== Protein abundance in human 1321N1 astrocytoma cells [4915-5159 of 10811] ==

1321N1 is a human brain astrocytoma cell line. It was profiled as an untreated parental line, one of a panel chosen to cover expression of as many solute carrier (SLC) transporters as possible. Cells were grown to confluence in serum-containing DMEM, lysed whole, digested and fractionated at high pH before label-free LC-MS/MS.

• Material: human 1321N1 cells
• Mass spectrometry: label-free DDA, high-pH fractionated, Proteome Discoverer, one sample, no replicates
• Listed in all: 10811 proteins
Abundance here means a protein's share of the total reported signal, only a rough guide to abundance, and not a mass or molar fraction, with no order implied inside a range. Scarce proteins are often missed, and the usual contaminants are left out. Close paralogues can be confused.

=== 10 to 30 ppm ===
Alpha- and gamma-adaptin-binding protein p34 (AAGAB) [Q6PD74]; Tyrosine-protein kinase ABL2 (ABL2) [P42684]; 2-aminoethanethiol dioxygenase (ADO) [Q96SZ5]; Apoptosis-enhancing nuclease (AEN) [Q8WTP8]; Arf-GAP with GTPase, ANK repeat and PH domain-containing protein 3 (AGAP3) [Q96P47]; Aldo-keto reductase family 1 member B10 (AKR1B10) [O60218]; RAC-alpha serine/threonine-protein kinase (AKT1) [P31749]; Succinate-semialdehyde dehydrogenase, mitochondrial (ALDH5A1) [P51649]; Dolichyl-phosphate beta-glucosyltransferase (ALG5) [Q9Y673]; Alsin (ALS2) [Q96Q42]; Ankyrin-3 (ANK3) [Q12955]; Ankyrin repeat domain-containing protein 49 (ANKRD49) [Q8WVL7]; Aprataxin (APTX) [Q7Z2E3]; Rho guanine nucleotide exchange factor 4 (ARHGEF4) [Q9NR80]; AT-rich interactive domain-containing protein 4A (ARID4A) [P29374]; Arrestin domain-containing protein 1 (ARRDC1) [Q8N5I2]; Histone-lysine N-methyltransferase ASH1L (ASH1L) [Q9NR48]; Isoaspartyl peptidase/L-asparaginase (ASRGL1) [Q7L266]; Autophagy-related protein 101 (ATG101) [Q9BSB4]; Beclin 1-associated autophagy-related key regulator (ATG14) [Q6ZNE5]; V-type proton ATPase subunit S1 (ATP6AP1) [Q15904]; Beta-1,3-glucosyltransferase (B3GLCT) [Q6Y288]; Transcription regulator protein BACH1 (BACH1) [O14867]; BAG family molecular chaperone regulator 1 (BAG1) [Q99933]; Brain acid soluble protein 1 (BASP1) [P80723]; HMG box transcription factor BBX (BBX) [Q8WY36].
Bcl-2-like protein 1 (BCL2L1) [Q07817]; B-cell CLL/lymphoma 9 protein (BCL9) [O00512]; Dehydrogenase/reductase SDR family member 6 (BDH2) [Q9BUT1]; Protein bicaudal D homolog 1 (BICD1) [Q96G01]; Biogenesis of lysosome-related organelles complex 1 subunit 3 (BLOC1S3) [Q6QNY0]; Bridge-like lipid transfer protein family member 3A (BLTP3A) [Q6BDS2]; Bone morphogenetic protein receptor type-2 (BMPR2) [Q13873]; BRCA1-associated protein (BRAP) [Q7Z569]; Uncharacterized protein C15orf39 (C15orf39) [Q6ZRI6]; Calcineurin-binding protein cabin-1 (CABIN1) [Q9Y6J0]; Voltage-dependent calcium channel subunit alpha-2/delta-1 (CACNA2D1) [P54289]; Carnosine N-methyltransferase (CARNMT1) [Q8N4J0]; Chromobox protein homolog 2 (CBX2) [Q14781]; G1/S-specific cyclin-D1 (CCND1) [P24385]; Centriolar coiled-coil protein of 110 kDa (CCP110) [O43303]; Cell division control protein 6 homolog (CDC6) [Q99741]; Cell division cycle-associated 7-like protein (CDCA7L) [Q96GN5]; Centromere protein H (CENPH) [Q9H3R5]; Centrosomal protein of 120 kDa (CEP120) [Q8N960]; Choline/ethanolaminephosphotransferase 1 (CEPT1) [Q9Y6K0]; Cytosolic iron-sulfur assembly component 2A (CIAO2A) [Q9H5X1]; Circadian locomoter output cycles protein kaput (CLOCK) [O15516]; CCR4-NOT transcription complex subunit 8 (CNOT8) [Q9UFF9]; Cytochrome c oxidase assembly factor 3 homolog, mitochondrial (COA3) [Q9Y2R0]; Cytochrome c oxidase assembly factor 7 (COA7) [Q96BR5]; Coordinator of PRMT5 and differentiation stimulator (COPRS) [Q9NQ92].
Protein cereblon (CRBN) [Q96SW2]; Quinone oxidoreductase-like protein 1 (CRYZL1) [O95825]; CUE domain-containing protein 2 (CUEDC2) [Q9H467]; 7-dehydrocholesterol reductase (DHCR7) [Q9UBM7]; Probable ATP-dependent RNA helicase DHX40 (DHX40) [Q8IX18]; DNA replication ATP-dependent helicase/nuclease DNA2 (DNA2) [P51530]; Dihydropyrimidinase-related protein 5 (DPYSL5) [Q9BPU6]; tRNA-dihydrouridine(16/17) synthase [NAD(P)(+)]-like (DUS1L) [Q6P1R4]; Endonuclease/exonuclease/phosphatase family domain-containing protein 1 (EEPD1) [Q7L9B9]; EH domain-binding protein 1-like protein 1 (EHBP1L1) [Q8N3D4]; RNA polymerase II elongation factor ELL (ELL) [P55199]; EMILIN-1 (EMILIN1) [Q9Y6C2]; Endonuclease domain-containing 1 protein (ENDOD1) [O94919]; Cytosolic endo-beta-N-acetylglucosaminidase (ENGASE) [Q8NFI3]; Endoplasmic reticulum metallopeptidase 1 (ERMP1) [Q7Z2K6]; Exostosin-2 (EXT2) [Q93063]; Acyl-CoA 6-desaturase (FADS2) [O95864]; Glycosaminoglycan xylosylkinase (FAM20B) [O75063]; Protein FAM98C (FAM98C) [Q17RN3]; F-box only protein 38 (FBXO38) [Q6PIJ6]; Fermitin family homolog 1 (FERMT1) [Q9BQL6]; Choline/ethanolamine transporter FLVCR1 (FLVCR1) [Q9Y5Y0]; Formin-2 (FMN2) [Q9NZ56]; Formin-like protein 3 (FMNL3) [Q8IVF7]; UAP56-interacting factor (FYTTD1) [Q96QD9]; Beta-1,3-galactosyl-O-glycosyl-glycoprotein beta-1,6-N-acetylglucosaminyltransferase 3 (GCNT3) [O95395].
Growth/differentiation factor 15 (GDF15) [Q99988]; Gamma-glutamyl hydrolase (GGH) [Q92820]; GRB10-interacting GYF protein 1 (GIGYF1) [O75420]; Glycosyltransferase 8 domain-containing protein 1 (GLT8D1) [Q68CQ7]; Guanine nucleotide-binding protein subunit beta-4 (GNB4) [Q9HAV0]; Beta-adrenergic receptor kinase 1 (GRK2) [P25098]; Gasdermin-D (GSDMD) [P57764]; Maleylacetoacetate isomerase (GSTZ1) [O43708]; General transcription factor II-I repeat domain-containing protein 1 (GTF2IRD1) [Q9UHL9]; Probable E3 ubiquitin-protein ligase HECTD4 (HECTD4) [Q9Y4D8]; Hypoxia-inducible factor 1-alpha inhibitor (HIF1AN) [Q9NWT6]; Adenosine 5'-monophosphoramidase HINT3 (HINT3) [Q9NQE9]; Estradiol 17-beta-dehydrogenase 11 (HSD17B11) [Q8NBQ5]; Isoamyl acetate-hydrolyzing esterase 1 homolog (IAH1) [Q2TAA2]; Intraflagellar transport protein 27 homolog (IFT27) [Q9BW83]; Integrator complex subunit 12 (INTS12) [Q96CB8]; Integrator complex subunit 2 (INTS2) [Q9H0H0]; IQ motif and SEC7 domain-containing protein 1 (IQSEC1) [Q6DN90]; Jupiter microtubule associated homolog 2 (JPT2) [Q9H910]; KAT8 regulatory NSL complex subunit 2 (KANSL2) [Q9H9L4]; E3 ubiquitin-protein ligase KCMF1 (KCMF1) [Q9P0J7]; BTB/POZ domain-containing protein KCTD20 (KCTD20) [Q7Z5Y7]; Alpha-ketoglutarate dehydrogenase component 4 (KGD4) [P82909]; Endoribonuclease LACTB2 (LACTB2) [Q53H82]; Laminin subunit alpha-1 (LAMA1) [P25391]; Laminin subunit alpha-4 (LAMA4) [Q16363].
Ragulator complex protein LAMTOR2 (LAMTOR2) [Q9Y2Q5]; Leukocyte receptor cluster member 8 (LENG8) [Q96PV6]; Galectin-related protein (LGALSL) [Q3ZCW2]; LIM and senescent cell antigen-like-containing domain protein 4 (LIMS4) [P0CW20]; LLGL scribble cell polarity complex component 2 (LLGL2) [Q6P1M3]; Endoplasmic reticulum junction formation protein lunapark (LNPK) [Q9C0E8]; Ligand-dependent nuclear receptor-interacting factor 1 (LRIF1) [Q5T3J3]; Low-density lipoprotein receptor-related protein 8 (LRP8) [Q14114]; Macrophage immunometabolism regulator (MACIR) [Q96GV9]; E3 ubiquitin-protein transferase MAEA (MAEA) [Q7L5Y9]; m-AAA protease-interacting protein 1, mitochondrial (MAIP1) [Q8WWC4]; Dual specificity mitogen-activated protein kinase kinase 7 (MAP2K7) [O14733]; Membrane-bound acylglycerophosphatidylinositol O-acyltransferase MBOAT7 (MBOAT7) [Q96N66]; Colorectal mutant cancer protein (MCC) [P23508]; Mediator of RNA polymerase II transcription subunit 13 (MED13) [Q9UHV7]; Melanotransferrin (MELTF) [P08582]; Protein-L-histidine N-pros-methyltransferase (METTL9) [Q9H1A3]; Lactadherin (MFGE8) [Q08431]; MICAL-like protein 2 (MICALL2) [Q8IY33]; ER membrane protein complex subunit 5 (MMGT1) [Q8N4V1]; rRNA methyltransferase 1, mitochondrial (MRM1) [Q6IN84]; Large ribosomal subunit protein uL14m (MRPL14) [Q6P1L8]; Small ribosomal subunit protein mS33 (MRPS33) [Q9Y291]; Phosphatidylinositol-3-phosphate phosphatase MTMR1 (MTMR1) [Q13613]; Phosphatidylinositol-3,5-bisphosphate 3-phosphatase MTMR14 (MTMR14) [Q8NCE2]; Phosphatidylinositol-3,5-bisphosphate 3-phosphatase MTMR2 (MTMR2) [Q13614].
Mitochondrial nucleoid-associated protein 1 (MTNAP1) [Q9BSJ5]; Structure-specific endonuclease subunit MUS81 (MUS81) [Q96NY9]; Unconventional myosin-Id (MYO1D) [O94832]; NEDD4-binding protein 1 (N4BP1) [O75113]; Neuron navigator 3 (NAV3) [Q8IVL0]; NEDD4 family-interacting protein 2 (NDFIP2) [Q9NV92]; NADH dehydrogenase [ubiquinone] 1 alpha subcomplex subunit 2 (NDUFA2) [O43678]; Adaptin ear-binding coat-associated protein 1 (NECAP1) [Q8NC96]; Nuclear factor 1 B-type (NFIB) [O00712]; Nucleolar protein 3 (NOL3) [O60936]; Nuclear receptor 2C2-associated protein (NR2C2AP) [Q86WQ0]; Nurim (NRM) [Q8IXM6]; Iron-sulfur cluster transfer protein NUBPL (NUBPL) [Q8TB37]; FMR1-interacting protein NUFIP1 (NUFIP1) [Q9UHK0]; Optineurin (OPTN) [Q96CV9]; Origin recognition complex subunit 6 (ORC6) [Q9Y5N6]; 3-oxoacyl-[acyl-carrier-protein] synthase, mitochondrial (OXSM) [Q9NWU1]; Protein PALS1 (PALS1) [Q8N3R9]; PAX-interacting protein 1 (PAXIP1) [Q6ZW49]; Programmed cell death protein 2 (PDCD2) [Q16342]; High affinity cAMP-specific and IBMX-insensitive 3',5'-cyclic phosphodiesterase 8A (PDE8A) [O60658]; Phosphoglycerate kinase 2 (PGK2) [P07205]; Phytanoyl-CoA dioxygenase, peroxisomal (PHYH) [O14832]; Polycystin-2 (PKD2) [Q13563]; 1-phosphatidylinositol 4,5-bisphosphate phosphodiesterase delta-3 (PLCD3) [Q8N3E9]; DNA polymerase epsilon subunit 2 (POLE2) [P56282].
Peptidyl-prolyl cis-trans isomerase C (PPIC) [P45877]; Periplakin (PPL) [O60437]; Serine/threonine-protein phosphatase 2A 56 kDa regulatory subunit gamma isoform (PPP2R5C) [Q13362]; Serine/threonine-protein phosphatase 2B catalytic subunit gamma isoform (PPP3CC) [P48454]; Serine/threonine-protein phosphatase 4 regulatory subunit 3B (PPP4R3B) [Q5MIZ7]; 5'-AMP-activated protein kinase subunit beta-1 (PRKAB1) [Q9Y478]; cAMP-dependent protein kinase type I-beta regulatory subunit (PRKAR1B) [P31321]; PRKR-interacting protein 1 (PRKRIP1) [Q9H875]; Major prion protein (PRNP) [P04156]; Protein tyrosine phosphatase type IVA 1 (PTP4A1) [Q93096]; Receptor-type tyrosine-protein phosphatase alpha (PTPRA) [P18433]; Peptidyl-tRNA hydrolase (PTRH1) [Q86Y79]; Securin (PTTG1) [O95997]; Pseudouridylate synthase PUS7L (PUS7L) [Q9H0K6]; Rab11 family-interacting protein 1 (RAB11FIP1) [Q6WKZ4]; Ras-related protein Rab-27B (RAB27B) [O00194]; Rab GTPase-activating protein 1-like (RABGAP1L) [Q5R372]; Helicase ARIP4 (RAD54L2) [Q9Y4B4]; Man(5)GlcNAc(2)-PP-dolichol translocation protein RFT1 (RFT1) [Q96AA3]; RAD50-interacting protein 1 (RINT1) [Q6NUQ1]; Serine/threonine-protein kinase RIO3 (RIOK3) [O14730]; RING finger protein 24 (RNF24) [Q9Y225]; Large ribosomal subunit protein uL24 (RPL26) [P61254]; Ras-related protein R-Ras (RRAS) [P10301]; Ras-responsive element-binding protein 1 (RREB1) [Q92766]; Runt-related transcription factor 1 (RUNX1) [Q01196].
AP-4 complex accessory subunit RUSC1 (RUSC1) [Q9BVN2]; RUS family member 1 (RUSF1) [Q96GQ5]; Scinderin (SCIN) [Q9Y6U3]; Secernin-3 (SCRN3) [Q0VDG4]; Selenoprotein H (SELENOH) [Q8IZQ5]; Selenoprotein N (SELENON) [Q9NZV5]; Protein adenylyltransferase SelO, mitochondrial (SELENOO) [Q9BVL4]; Sentrin-specific protease 5 (SENP5) [Q96HI0]; Selenide, water dikinase 2 (SEPHS2) [Q99611]; Septin-8 (SEPTIN8) [Q92599]; Shugoshin 2 (SGO2) [Q562F6]; SH2B adapter protein 1 (SH2B1) [Q9NRF2]; Protein Shroom2 (SHROOM2) [Q13796]; Serine/threonine-protein kinase SIK3 (SIK3) [Q9Y2K2]; NAD-dependent protein deacylase sirtuin-6 (SIRT6) [Q8N6T7]; Spindle and kinetochore-associated protein 3 (SKA3) [Q8IX90]; Zinc transporter 7 (SLC30A7) [Q8NEW0]; E3 ubiquitin-protein ligase SMURF2 (SMURF2) [Q9HAU4]; snRNA-activating protein complex subunit 2 (SNAPC2) [Q13487]; Serine palmitoyltransferase 2 (SPTLC2) [O15270]; Protein phosphatase Slingshot homolog 3 (SSH3) [Q8TE77]; StAR-related lipid transfer protein 7, mitochondrial (STARD7) [Q9NQZ5]; Stimulator of interferon genes protein (STING1) [Q86WV6]; Stonin-2 (STON2) [Q8WXE9]; Syntaxin-2 (STX2) [P32856]; Syntaxin-8 (STX8) [Q9UNK0].
Sulfite oxidase, mitochondrial (SUOX) [P51687]; Transcription initiation factor TFIID subunit 5 (TAF5) [Q15542]; TRAF family member-associated NF-kappa-B activator (TANK) [Q92844]; TBC1 domain family member 20 (TBC1D20) [Q96BZ9]; V-type proton ATPase 116 kDa subunit a 3 (TCIRG1) [Q13488]; T-complex protein 11-like protein 1 (TCP11L1) [Q9NUJ3]; Tubulin epsilon and delta complex protein 1 (TEDC1) [Q86SX3]; Terminal nucleotidyltransferase 4B (TENT4B) [Q8NDF8]; Transcription factor AP-4 (TFAP4) [Q01664]; Transforming growth factor beta receptor type 3 (TGFBR3) [Q03167]; 52 kDa repressor of the inhibitor of the protein kinase (THAP12) [O43422]; Thymidine kinase 2, mitochondrial (TK2) [O00142]; Transmembrane 7 superfamily member 3 (TM7SF3) [Q9NS93]; Transmembrane protein 222 (TMEM222) [Q9H0R3]; Trinucleotide repeat-containing gene 18 protein (TNRC18) [O15417]; Protein-tyrosine sulfotransferase 1 (TPST1) [O60507]; Trafficking protein particle complex subunit 13 (TRAPPC13) [A5PLN9]; Trafficking protein particle complex subunit 4 (TRAPPC4) [Q9Y296]; E3 ubiquitin-protein ligase TRIM21 (TRIM21) [P19474]; Tripartite motif-containing protein 5 (TRIM5) [Q9C035]; tRNA dimethylallyltransferase (TRIT1) [Q9H3H1]; Translocator protein (TSPO) [P30536]; Dolichyl-diphosphooligosaccharide--protein glycosyltransferase subunit TUSC3 (TUSC3) [Q13454]; Up-regulator of cell proliferation (URGCP) [Q8TCY9]; Vacuolar protein-sorting-associated protein 36 (VPS36) [Q86VN1]; WW domain-binding protein 4 (WBP4) [O75554].
WD repeat-containing protein 20 (WDR20) [Q8TBZ3]; Wolframin (WFS1) [O76024]; Solute carrier family 53 member 1 (XPR1) [Q9UBH6]; YEATS domain-containing protein 4 (YEATS4) [O95619]; Tyrosine-protein kinase Yes (YES1) [P07947]; Zinc finger homeobox protein 4 (ZFHX4) [Q86UP3]; mRNA decay activator protein ZFP36L1 (ZFP36L1) [Q07352]; Zinc finger FYVE domain-containing protein 26 (ZFYVE26) [Q68DK2]; Zinc finger MYM-type protein 2 (ZMYM2) [Q9UBW7]; Zinc finger protein 316 (ZNF316) [A6NFI3]; Zinc finger protein 737 (ZNF737) [O75373].